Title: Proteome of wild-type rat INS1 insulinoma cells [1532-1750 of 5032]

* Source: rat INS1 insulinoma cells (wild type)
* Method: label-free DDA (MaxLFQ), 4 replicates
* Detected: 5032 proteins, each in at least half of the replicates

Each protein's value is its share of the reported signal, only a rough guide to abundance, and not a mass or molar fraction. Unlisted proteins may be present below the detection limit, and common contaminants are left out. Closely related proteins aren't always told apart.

* Raver1; 80 ppm
* Atg3; 80 ppm
* Abr; 80 ppm
* Uap1l1; 80 ppm
* Pafah1b3; 79 ppm
* Eif2b3; 79 ppm
* Tpm1; 79 ppm
* Madd; 79 ppm
* Cul3; 79 ppm
* Prps2; 79 ppm
* Pdcl3; 79 ppm
* Eif2ak2; 79 ppm
* Csnk2a2; 79 ppm
* Ap3b1; 79 ppm
* Sh3kbp1; 78 ppm
* Nckap1; 78 ppm
* Sec61a1; 78 ppm
* Kif14; 78 ppm
* Pqbp1; 78 ppm
* Spcs2; 78 ppm
* Aga; 78 ppm
* Amph; 78 ppm
* AABR07021955.1; 78 ppm
* Ythdc1; 78 ppm
* Uchl3; 78 ppm
* Snrpb/Snrpn; 78 ppm
* Rnf2; 77 ppm
* Guk1; 77 ppm
* Echs1; 77 ppm
* Naa25; 77 ppm
* Skp1; 77 ppm
* Snrpd3; 77 ppm
* Rpf2; 77 ppm
* Rem2; 77 ppm
* Rprd1a; 77 ppm
* Prmt5; 76 ppm
* Ufl1; 76 ppm
* Cwc15; 76 ppm
* Srr; 76 ppm
* Dennd4c; 76 ppm
* Elac2; 76 ppm
* Prkra; 76 ppm
* Prkaa1; 76 ppm
* Cisd1; 76 ppm
* Tra2a; 76 ppm
* Sh3bp1; 76 ppm
* Ncapd2; 76 ppm
* Celf3; 75 ppm
* Foxk1; 75 ppm
* Mapkapk2; 75 ppm
* Emc8; 75 ppm
* Nup88; 75 ppm
* Grpel1; 75 ppm
* Mogs; 75 ppm
* Akr1e2; 75 ppm
* Stt3a; 75 ppm
* Asb7; 75 ppm
* Atrx; 75 ppm
* Ap2a2; 75 ppm
* Denr; 75 ppm
* Nudcd2; 74 ppm
* Eloc; 74 ppm
* Ppm1e; 74 ppm
* Dnajc2; 74 ppm
* Stmn2; 74 ppm
* Mta1; 74 ppm
* Snx3; 74 ppm
* Srpk1; 74 ppm
* Pnma8b; 73 ppm
* Ctbs; 73 ppm
* Htatsf1; 73 ppm
* Smap2; 73 ppm
* Exosc10; 73 ppm
* Mvd; 73 ppm
* Lin7c; 73 ppm
* Pgp; 73 ppm
* Blvra; 73 ppm
* Napa; 73 ppm
* Csrp2; 73 ppm
* Cstb; 73 ppm
* Timm50; 73 ppm
* Arpc1a; 73 ppm
* Cul1; 73 ppm
* Fam98b; 73 ppm
* Cul4b; 73 ppm
* Pcbp4; 72 ppm
* Dhx30; 72 ppm
* Ncaph; 72 ppm
* Pfkfb2; 72 ppm
* Mbd2; 72 ppm
* Pdcd5; 72 ppm
* Pnp; 72 ppm
* Eif3k; 72 ppm
* Ctsb; 72 ppm
* Nfu1; 72 ppm
* Gps1; 71 ppm
* Emd; 71 ppm
* Myl12b; 71 ppm
* Acbd3; 71 ppm
* Slc7a5; 71 ppm
* Nol6; 71 ppm
* Gkap1; 71 ppm
* Rad21; 71 ppm
* Mtor; 71 ppm
* Tm9sf4; 71 ppm
* Srsf11; 71 ppm
* Dnajc13; 71 ppm
* Bax; 71 ppm
* Prpf31; 70 ppm
* Lyar; 70 ppm
* Clpp; 70 ppm
* Kdm1a; 70 ppm
* Pnpt1; 70 ppm
* Ube3c; 70 ppm
* Mob1a; 70 ppm
* Arfgap1; 70 ppm
* Psmd9; 70 ppm
* Arl8a; 70 ppm
* Akap8; 70 ppm
* Diaph1; 70 ppm
* Bud31; 70 ppm
* C2cd4c; 70 ppm
* Morf4l1; 70 ppm
* Chmp5; 70 ppm
* Trip11; 70 ppm
* Dctn4; 69 ppm
* Crnkl1; 69 ppm
* Aatf; 69 ppm
* Ndufb11; 69 ppm
* Itpa; 69 ppm
* Erap1; 69 ppm
* Txnrd2; 69 ppm
* Pld3; 69 ppm
* Cyc1; 69 ppm
* Ddt; 69 ppm
* Gclm; 69 ppm
* Flot1; 69 ppm
* Hexa; 69 ppm
* Mad1l1; 69 ppm
* Bop1; 69 ppm
* Mtmr7; 69 ppm
* Sap18; 68 ppm
* Shank2; 68 ppm
* H1f10; 68 ppm
* Ppp3r1; 68 ppm
* Scamp3; 68 ppm
* Pofut1; 68 ppm
* Exoc8; 68 ppm
* Pdhx; 68 ppm
* Ythdf2; 68 ppm
* Usp47; 68 ppm
* Mrpl45; 68 ppm
* Dync1li2; 68 ppm
* Sec24c; 68 ppm
* Vps26a; 68 ppm
* Itpr3; 68 ppm
* Itfg1; 68 ppm
* Ppp1r21; 68 ppm
* Dnajc3; 68 ppm
* Cdc42bpg; 67 ppm
* Fdxr; 67 ppm
* Dcx; 67 ppm
* Snx4; 67 ppm
* Ogdhl; 67 ppm
* Map2k4; 67 ppm
* Txndc17; 67 ppm
* Dsg2; 67 ppm
* Tubg1; 67 ppm
* Cops6; 67 ppm
* Acy1a; 67 ppm
* RT1-A1; 67 ppm
* Polr2c; 67 ppm
* Ltv1; 67 ppm
* Arglu1; 67 ppm
* Ckap4; 67 ppm
* Arhgef1; 67 ppm
* Tollip; 67 ppm
* Nedd4l; 67 ppm
* Psap; 67 ppm
* Mpp2; 66 ppm
* Scamp1; 66 ppm
* Atp6v1d; 66 ppm
* Atp2b4; 66 ppm
* Atxn2; 66 ppm
* Slc25a13; 66 ppm
* Lnpep; 66 ppm
* Mcmbp; 66 ppm
* Timm21; 66 ppm
* Wdr47; 66 ppm
* Rab35; 66 ppm
* Ankrd44; 66 ppm
* Gla; 66 ppm
* Gak; 65 ppm
* Pmpcb; 65 ppm
* Samm50; 65 ppm
* Phyhipl; 65 ppm
* Uba3; 65 ppm
* Pgam5; 65 ppm
* Elapor1; 65 ppm
* Ap3m1; 65 ppm
* Ufc1; 65 ppm
* Stx7; 65 ppm
* Emc1; 65 ppm
* Psme2; 65 ppm
* Eif2b4; 64 ppm
* Nsa2; 64 ppm
* Slc25a20; 64 ppm
* Clpx; 64 ppm
* Chmp2a; 64 ppm
* Nubp2; 64 ppm
* Csnk2b; 64 ppm
* Smchd1; 64 ppm
* Mpp7; 64 ppm
* Memo1; 64 ppm
* Acbd6; 64 ppm
* Cops3; 64 ppm
* Mrps5; 63 ppm
* Hspa13; 63 ppm
* Ate1; 63 ppm